Title: Proteins in material from human MT-2 cell culture medium not captured by Tim-4 affinity beads [1-276 of 829]

MT-2 is a human T-cell line infected with human T-cell leukemia virus type 1 (HTLV-1), which releases extracellular vesicles and virus particles into its medium. After the medium was cleared, filtered and concentrated, vesicles exposing phosphatidylserine were removed with beads carrying Tim-4, and the material left unbound was concentrated by polymer precipitation. This unbound material is a mixture of particles and proteins that Tim-4 did not capture, including HTLV-1 virions, which the study detected here through the viral envelope protein gp46.

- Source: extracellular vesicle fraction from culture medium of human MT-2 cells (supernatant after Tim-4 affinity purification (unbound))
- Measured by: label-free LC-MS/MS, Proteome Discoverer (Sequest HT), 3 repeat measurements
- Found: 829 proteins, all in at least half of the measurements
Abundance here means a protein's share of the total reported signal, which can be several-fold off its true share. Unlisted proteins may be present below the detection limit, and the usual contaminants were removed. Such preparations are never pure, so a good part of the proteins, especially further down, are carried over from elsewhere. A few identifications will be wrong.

rank	gene name	abundance (%)	known location
1	GAPDH	5.2	cytoplasm and cytosol
2	ACTB	4.6	cytoplasm and cytoskeleton
3	TUBB3	4.1	cytoplasm and cytoskeleton
4	TUBA1A	3.4	cytoplasm and cytoskeleton
5	PKM	2.7	cytoplasm and nucleus
6	FASN	2.3	cytoplasm and melanosome
7	HSP90AA1	2.3	nucleus and cytoplasm
8	TUBB	2.2	cytoplasm and cytoskeleton
9	EEF1A1	1.6	cytoplasm and nucleus
10	PAICS	1.5	
11	CCT2	1.5	cytoplasm
12	TUBB4B	1.3	cytoplasm and cytoskeleton
13	NPM1	1.2	nucleus and nucleolus
14	CCT3	1.2	cytoplasm
15	HSP90AB1	1	cytoplasm and melanosome
16	VCP	1	cytoplasm and cytosol
17	RPLP0	0.95	nucleus and cytoplasm
18	CCT4	0.9	cytoplasm and melanosome
19	RPLP2	0.9	
20	CLTC	0.88	cytoplasmic vesicle membrane and membrane
21	TLN1	0.86	cell projection and ruffle membrane
22	TCP1	0.85	cytoplasm and cytosol
23	HSPA8	0.83	cytoplasm and melanosome
24	CCT5	0.79	cytoplasm and cytoskeleton
25	NCL	0.78	nucleus and nucleolus
26	EEF2	0.76	cytoplasm and nucleus
27	VIM	0.76	cytoplasm and cytoskeleton
28	CCT6A	0.72	cytoplasm
29	CCT8	0.72	cytoplasm and cytoskeleton
30	ACLY	0.7	cytoplasm and cytosol
31	NME2	0.66	cytoplasm and cell projection
32	DPYSL2	0.64	cytoplasm and cytosol
33	RPL3	0.61	nucleus and nucleolus
34	STAT1	0.58	cytoplasm and nucleus
35	RPS3	0.58	cytoplasm and nucleus
36	RPLP1	0.57	
37	CCT7	0.54	cytoplasm
38	GART	0.5	
39	MYH9	0.48	cytoplasm and cytoskeleton
40	CLSTN1	0.48	postsynaptic cell membrane and endoplasmic reticulum
41	RPS13	0.47	cytoplasm and nucleus
42	FLNA	0.47	cytoplasm and cell cortex
43	ACTR3	0.43	cytoplasm and cytoskeleton
44	CAD	0.43	cytoplasm and nucleus
45	FSCN1	0.42	cytoplasm and cytosol
46	WARS1	0.42	cytoplasm
47	MVP	0.38	cytoplasm and nucleus
48	RPL12	0.38	cytoplasm
49	GARS1	0.38	cytoplasm and cell projection
50	H4C1	0.38	nucleus and chromosome
51	KPNB1	0.38	cytoplasm and nucleus
52	TARS1	0.38	cytoplasm
53	RPL7	0.36	cytoplasm
54	RPL18	0.36	cytoplasm and cytosol
55	HSPH1	0.34	cytoplasm
56	ACTA1	0.33	cytoplasm and cytoskeleton
57	H2BC21	0.33	nucleus and chromosome
58	IPO5	0.33	cytoplasm and nucleus
59	RPL6	0.32	cytoplasm and cytosol
60	NAMPT	0.31	nucleus and cytoplasm
61	RPL4	0.31	cytoplasm
62	XPO1	0.31	cytoplasm and nucleus
63	HSPB1	0.31	cytoplasm and nucleus
64	PLEC	0.3	cytoplasm and cytoskeleton
65	AARS1	0.29	cytoplasm and nucleus
66	LDHA	0.28	cytoplasm
67	RPS8	0.28	cytoplasm and membrane
68	EEF1G	0.28	
69	ARPC2	0.28	cytoplasm and cytoskeleton
70	RPS2	0.27	cytoplasm and nucleus
71	ENO1	0.27	cytoplasm and cell membrane
72	PSMA7	0.27	cytoplasm and nucleus
73	PSMC6	0.27	cytoplasm and nucleus
74	RPL17	0.26	cytoplasm
75	PSMD11	0.26	nucleus and cytoplasm
76	NAP1L1	0.26	nucleus and melanosome
77	CAND1	0.25	cytoplasm and nucleus
78	PSMA2	0.25	cytoplasm and nucleus
79	RPS15A	0.25	cytoplasm and nucleus
80	PSMC5	0.25	cytoplasm and nucleus
81	CSE1L	0.25	cytoplasm and nucleus
82	PSMC3	0.25	cytoplasm and nucleus
83	XRCC5	0.24	nucleus and nucleolus
84	XRCC6	0.24	nucleus and chromosome
85	EIF3A	0.24	cytoplasm
86	ACTN4	0.24	nucleus and cytoplasm
87	PRMT1	0.23	nucleus and nucleoplasm
88	RPL14	0.23	cytoplasm
89	SARS1	0.23	cytoplasm and nucleus
90	TUBB6	0.23	cytoplasm and cytoskeleton
91	HARS1	0.23	cytoplasm
92	RUVBL1	0.23	nucleus and nucleoplasm
93	PSMD13	0.23	
94	TPP2	0.23	cytoplasm and nucleus
95	PSME3	0.22	nucleus and cytoplasm
96	ARPC4	0.22	cytoplasm and cytoskeleton
97	PSMD3	0.22	
98	CAP1	0.22	cell membrane
99	H2AC20	0.22	nucleus and chromosome
100	EEF1B2	0.22	
101	MTHFD1	0.21	cytoplasm
102	MSN	0.21	cell membrane and cytoplasm
103	ATIC	0.2	cytoplasm and cytosol
104	RPL7A	0.2	cytoplasm
105	PSMD1	0.2	
106	RPS9	0.2	cytoplasm and nucleus
107	EEF1D	0.2	nucleus
108	PGK1	0.2	cytoplasm and cytosol
109	SYNCRIP	0.2	cytoplasm and microsome
110	EIF3B	0.2	cytoplasm and stress granule
111	EIF4A1	0.2	cytoplasm and perinuclear region
112	RPL9	0.2	cytoplasm
113	PSMD7	0.19	
114	UBA1	0.19	cytoplasm and mitochondrion
115	PSMD2	0.19	
116	RPL10A	0.19	cytoplasm
117	EIF3L	0.19	cytoplasm
118	PSMC4	0.19	cytoplasm and nucleus
119	EPRS1	0.18	cytoplasm and cytosol
120	HMGCS1	0.18	cytoplasm
121	RPS3A	0.17	cytoplasm and nucleus
122	RPS16	0.17	cytoplasm and nucleus
123	CARS1	0.17	cytoplasm
124	IQGAP1	0.17	cell membrane and nucleus
125	HSPA4	0.16	cytoplasm
126	CAPZA1	0.16	cytoplasm and cytoskeleton
127	PSMA6	0.16	cytoplasm and nucleus
128	TUBA1C	0.16	cytoplasm and cytoskeleton
129	ACTR2	0.16	cytoplasm and cytoskeleton
130	PSMA5	0.16	cytoplasm and nucleus
131	ECPAS	0.16	endoplasmic reticulum and endosome
132	PHGDH	0.16	
133	CDC37	0.16	cytoplasm
134	PSMC2	0.15	cytoplasm
135	RPS17	0.15	cytoplasm and nucleus
136	HSP90B1	0.15	endoplasmic reticulum and sarcoplasmic reticulum lumen
137	ACOT7	0.15	cytoplasm and cytosol
138	PSMD12	0.15	
139	PSMD6	0.15	
140	NAA15	0.15	cytoplasm and nucleus
141	IMPDH2	0.15	cytoplasm and nucleus
142	ADSL	0.15	
143	OLA1	0.15	cytoplasm and nucleus
144	PSMC1	0.14	cytoplasm and nucleus
145	EIF4G1	0.14	cytoplasm and nucleus
146	HUWE1	0.14	cytoplasm and nucleus
147	RPS4X	0.14	cytoplasm and nucleus
148	RPS24	0.13	cytoplasm and nucleus
149	UGP2	0.13	cytoplasm
150	RPSA	0.13	cell membrane and cytoplasm
151	NAP1L4	0.13	nucleus and cytoplasm
152	RARS1	0.13	cytoplasm and cytosol
153	RPL15	0.13	cytoplasm
154	PSMA4	0.12	cytoplasm and nucleus
155	RACK1	0.12	cell membrane and cytoplasm
156	SF3B3	0.12	nucleus
157	PSMB9	0.12	cytoplasm and nucleus
158	DYNC1H1	0.12	cytoplasm and cytoskeleton
159	RPL27	0.12	cytoplasm and cytosol
160	PSMB3	0.12	cytoplasm and nucleus
161	C3	0.12	secreted and cell surface
162	ILF2	0.12	nucleus and nucleolus
163	RAN	0.12	nucleus and cytoplasm
164	TUBB2A	0.12	cytoplasm and cytoskeleton
165	SPTAN1	0.12	cytoplasm and cytoskeleton
166	EIF3M	0.12	cytoplasm
167	LCP1	0.12	cytoplasm and cytoskeleton
168	DHX9	0.12	nucleus and nucleoplasm
169	EIF2S3	0.12	cytoplasm and cytosol
170	YWHAE	0.11	nucleus and cytoplasm
171	RPS26	0.11	cytoplasm and cytosol
172	PSMB4	0.11	cytoplasm and nucleus
173	IPO7	0.11	cytoplasm and nucleus
174	ARPC3	0.11	cytoplasm and cytoskeleton
175	ASNS	0.11	
176	FKBP4	0.11	cytoplasm and cytosol
177	AHCY	0.11	cytoplasm and melanosome
178	COPB1	0.11	cytoplasm and Golgi
179	PCNA	0.11	nucleus
180	SND1	0.11	cytoplasm and nucleus
181	GFPT1	0.1	
182	RUVBL2	0.1	nucleus and nucleoplasm
183	RPS7	0.1	cytoplasm and cytoskeleton
184	SEPTIN2	0.1	cytoplasm and cytoskeleton
185	STIP1	0.1	cytoplasm and nucleus
186	RPL31	0.1	cytoplasm
187	G6PD	0.1	cytoplasm and cytosol
188	DDB1	0.099	cytoplasm and nucleus
189	CFL1	0.097	nucleus and cytoplasm
190	EIF2S1	0.097	cytoplasm and stress granule
191	MCM6	0.095	nucleus and chromosome
192	UBR4	0.095	cytoplasm and cytoskeleton
193	PPP2R1A	0.094	cytoplasm and nucleus
194	PABPC1	0.093	cytoplasm and stress granule
195	KIF5B	0.09	cytoplasm and cytoskeleton
196	COPS2	0.09	cytoplasm and nucleus
197	ACTR1A	0.09	cytoplasm and cytoskeleton
198	IPO4	0.09	cytoplasm and nucleus
199	HSPA5	0.089	endoplasmic reticulum and melanosome
200	AP1B1	0.089	Golgi and cytoplasmic vesicle
201	STRAP	0.087	cytoplasm and nucleus
202	PRPF19	0.087	nucleus and nucleoplasm
203	YWHAQ	0.086	cytoplasm
204	GCN1	0.085	cytoplasm
205	MCM7	0.084	nucleus and chromosome
206	DARS1	0.082	cytoplasm and cytosol
207	IARS1	0.081	cytoplasm and cytosol
208	SPTBN1	0.081	cytoplasm and cytoskeleton
209	UAP1	0.08	cytoplasm and cytosol
210	TUBB4A	0.079	cytoplasm and cytoskeleton
211	FARSB	0.078	cytoplasm
212	PLAT	0.078	secreted and extracellular space
213	RPL21	0.078	cytoplasm and cytosol
214	PSMB1	0.078	cytoplasm and nucleus
215	PSMD14	0.076	
216	COPA	0.076	cytoplasm and Golgi
217	VARS1	0.076	
218	ATP6V1A	0.075	cytoplasm and cytosol
219	RPS10	0.074	cytoplasm and nucleus
220	RPL11	0.074	nucleus and nucleolus
221	MARS1	0.073	cytoplasm and cytosol
222	GSN	0.072	cytoplasm and cytoskeleton
223	GPS1	0.072	cytoplasm and nucleus
224	COPS4	0.072	cytoplasm and nucleus
225	TKT	0.071	
226	CUL1	0.071	
227	TFRC	0.071	cell membrane and melanosome
228	LDHB	0.071	cytoplasm and mitochondrion
229	RPL10	0.071	cytoplasm
230	HNRNPU	0.07	nucleus and chromosome
231	HYOU1	0.069	endoplasmic reticulum
232	RPS18	0.069	cytoplasm
233	EIF3F	0.069	cytoplasm
234	NAA25	0.068	cytoplasm
235	RPL13A	0.068	cytoplasm
236	FERMT3	0.068	cell projection and podosome
237	ARPC1B	0.067	cytoplasm and cytoskeleton
238	RPL18A	0.067	cytoplasm
239	GDI2	0.067	cytoplasm and membrane
240	PA2G4	0.066	cytoplasm and nucleus
241	MCM2	0.066	nucleus and chromosome
242	RCC2	0.065	nucleus and nucleolus
243	EIF3D	0.065	cytoplasm
244	RPL30	0.064	cytoplasm
245	PSMD8	0.063	
246	RPL13	0.062	cytoplasm
247	COPS6	0.062	nucleus and cytoplasm
248	COPB2	0.062	cytoplasm and cytosol
249	COPS3	0.062	cytoplasm and nucleus
250	TRIM28	0.062	nucleus
251	FARSA	0.061	cytoplasm
252	H2AC1	0.061	nucleus and chromosome
253	PFKL	0.06	cytoplasm
254	PDIA6	0.06	endoplasmic reticulum and cell membrane
255	NARS1	0.06	cytoplasm
256	RPS6	0.059	cytoplasm and nucleus
257	YBX1	0.058	cytoplasm and nucleus
258	FERMT2	0.058	cytoplasm and cell cortex
259	TPM3	0.058	cytoplasm and cytoskeleton
260	DERA	0.057	cytoplasm and cytoplasmic granule
261	ARCN1	0.057	cytoplasm and Golgi
262	PSME1	0.057	
263	PPA1	0.057	cytoplasm
264	CTPS1	0.056	cytoplasm and cytosol
265	MCM4	0.056	nucleus and chromosome
266	SNRPD1	0.056	cytoplasm and cytosol
267	ILF3	0.055	nucleus and nucleolus
268	SMS	0.055	
269	HLA-A	0.055	cell membrane and endoplasmic reticulum
270	USO1	0.053	cytoplasm and cytosol
271	WDR77	0.053	nucleus and cytoplasm
272	PFKP	0.053	cytoplasm
273	TNPO1	0.053	cytoplasm and nucleus
274	PFAS	0.053	cytoplasm
275	PSMA3	0.052	cytoplasm and nucleus
276	MCM3	0.052	nucleus and chromosome

The list is led by abundant cytosolic proteins such as GAPDH, actin, tubulins, pyruvate kinase, HSP90 and the chaperonin CCT subunits, together with ribosomal proteins, translation elongation factors and nuclear proteins such as nucleophosmin, nucleolin and histone H4. This profile points to much non-vesicular material and possibly small particles such as exomeres, and ribosomal proteins are a common marker of impurity in vesicle preparations. Viral proteins are not covered by this human protein list.